HIF1A, Hypoxia-inducible factor 1-alpha, Homo sapiens

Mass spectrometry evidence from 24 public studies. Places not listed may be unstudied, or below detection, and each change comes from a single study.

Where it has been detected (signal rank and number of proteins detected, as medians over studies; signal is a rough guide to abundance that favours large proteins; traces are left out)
- MD55A3 cells: no. 1200 of 7700 (1 study)
- prostate cancer cells: no. 1000 of 2000 (1 study)
- HPAC cells: no. 3500 of 6100 (1 study)
- HFFF-TERT fibroblasts: no. 3800 of 7000 (1 study)
- HFFF-TERT fibroblasts (Homo sapiens with Vaccinia virus): no. 4200 of 7200 (1 study)
- HT-1080 cells: no. 5500 of 8200 (1 study)

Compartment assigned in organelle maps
- nucleus: NCI-H1975 cells

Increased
- LPS (24 h) vs untreated, in differentiated polarized monolayers of human ARPE-19 cells: 2× (n=3)
- 100 U interferon-beta vs vehicle at time point 6, in primary human CD4 T cells: 2.7× (n=4)
- embryoid body differentiation vs undifferentiated stem cells, in embryoid bodies differentiated from human H9 embryonic stem cells vs human H9 embryonic stem cells: 1.5× (n=3)
- MLN4924 (2 µM, 6 h) vs DMSO, in human HEK293T cells: quantified only in MLN4924 6 h (n=3)
- MLN4924 (2 µM, 24 h) vs DMSO, in human HEK293T cells: quantified only in MLN4924 24 h (n=3)
- MG132 vs DMSO in complete medium, in human HEK293T cells: quantified only in MG132 complete (n=4)
- MLN4924 vs DMSO in complete medium, in human HEK293T cells: quantified only in MLN complete (n=4)
- MG132 vs DMSO in cysteine-free medium, in human HEK293T cells: quantified only in MG132 cys-free (n=4)
- MLN4924 vs DMSO in cysteine-free medium, in human HEK293T cells: quantified only in MLN cys-free (n=4)
- DFX (iron chelator) treatment vs untreated, in human HepG2 cells: 8× (n=3)
- vaccinia virus vs mock, both with AraC for 6 h, in human HFFF-TERT fibroblasts: 1.9× (n=3)
- MG132 (from 2 h after infection) vs no MG132, in vaccinia virus infection at 12 h, in human HFFF-TERT fibroblasts: 4.2× (n=3)
- elesclomol with CuCl2 vs vehicle (DMSO), in human HT-1080 fibrosarcoma cells: 2× (n=3)
- RSL3 vs vehicle (DMSO), in human HT-1080 fibrosarcoma cells: 1.6× (n=3)
- 10 mM FAC with copper vs 10 mM FAC alone, in human Huh7 hepatoma cells: 1.8× (n=4)
- 8 uM Bortezomib (4 h) vs untreated, proliferative cells, in human IMR90 lung fibroblasts: quantified only in Prolif. + Bortezomib (n=4)
- 8 uM Bortezomib (4 h) vs untreated, senescent cells, in human IMR90 lung fibroblasts: quantified only in Senescent + Bortezomib (n=4)
- erdafitinib-resistant vs parental, in human JMSU1 bladder cancer cells: 2.1× (n=3)
- squamous cell carcinoma vs adenocarcinoma, in early-stage non-small cell lung cancer tumours: 1.4× (n=32)
- large cell carcinoma vs adenocarcinoma, in early-stage non-small cell lung cancer tumours: 1.4× (n=22)
- PS-341 (bortezomib, 24 h) vs untreated, in naive T cells from human blood, rested in culture for 24 h: quantified only in Naive PS-341 (n=3)
- hypoxia vs normoxia, both at pH 7.4, in human SW1222 colorectal cancer cells: 5.5× (n=3)
- hypoxia vs normoxia, both at pH 6.4, in human SW1222 colorectal cancer cells: 4.3× (n=3)

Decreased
- narciclasine (24 h) vs DMSO, in human HMC3 microglial cells: 2× (n=3)
- Torin2 (24 h) vs DMSO, in human HMC3 microglial cells: 2.8× (n=3)
- day 2 vs day 0 of neuronal differentiation, in H9 human embryonic stem cells differentiating into induced neurons by NGN2 induction: 1.5× (n=2)
- day 4 vs day 0 of neuronal differentiation, in H9 human embryonic stem cells differentiating into induced neurons by NGN2 induction: 1.5× (n=2)
- day 6 vs day 0 of neuronal differentiation, in H9 human embryonic stem cells differentiating into induced neurons by NGN2 induction: 1.8× (n=2)
- day 8 vs day 0 of neuronal differentiation, in H9 human embryonic stem cells differentiating into induced neurons by NGN2 induction: 2.3× (n=2); this study has 2 more such comparisons
- IFNγ (250 U/ml, 48 h) vs untreated, in human MD55A3 melanoma cells: 3.1× (n=2)
- acidic pH 6.4 vs pH 7.4, both in hypoxia, in human SW1222 colorectal cancer cells: 2.3× (n=3)

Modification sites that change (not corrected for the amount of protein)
- K389 ubiquitination (GlyGly on lysine) (Q16665): serpinc1 overexpression vs control lentivirus, in human HepG2 cells stably transduced with lentivirus: 2.5× higher (n=3)
- K538 ubiquitination (GlyGly on lysine) (Q16665): serpinc1 overexpression vs control lentivirus, in human HepG2 cells stably transduced with lentivirus: 2.4× higher (n=3)
- S392 phosphorylation (F8W9L0): DYRK1A(WT)-SFB overexpression vs parental, in human RPE-1 retinal pigment epithelial cells: 6× higher (n=4)
- S392 phosphorylation (F8W9L0): kinase-dead DYRK1A(K188R)-SFB vs wild-type DYRK1A-SFB overexpression, in human RPE-1 retinal pigment epithelial cells: 5.4× lower (n=4)
- S451 phosphorylation (Q16665): HBSS starvation (1 h) vs fed DMEM, in human A549 cells: 7.7× lower (n=6)